**His-tagged ketohexokinase-A pull-down versus empty vector in human MDA-MB-231 breast cancer cells**

MDA-MB-231 is an invasive, triple-negative human breast cancer line. Cells were transfected with His-tagged KHK-A, the ketohexokinase isoform with low affinity for fructose, or with empty vector. Tagged protein complexes were isolated from lysates on nickel-NTA beads without fructose treatment.

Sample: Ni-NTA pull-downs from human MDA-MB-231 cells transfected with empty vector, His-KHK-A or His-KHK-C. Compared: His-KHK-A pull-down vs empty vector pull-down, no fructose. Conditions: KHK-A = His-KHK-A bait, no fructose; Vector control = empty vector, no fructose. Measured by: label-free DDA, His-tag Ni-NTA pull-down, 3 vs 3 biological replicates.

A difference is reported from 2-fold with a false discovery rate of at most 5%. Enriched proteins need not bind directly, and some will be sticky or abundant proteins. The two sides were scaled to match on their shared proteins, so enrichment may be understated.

Of 1689 proteins compared, 1 was enriched.

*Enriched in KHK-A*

| gene | description | factor |
| --- | --- | --- |
| KHK | Ketohexokinase | 2800-fold |

The bait, ketohexokinase, is strongly enriched over the vector pull-down, which confirms that the tagged protein was captured. Beyond the bait, no protein is clearly enriched, so stable partners of KHK-A are not resolved above the nonspecific binders of nickel beads.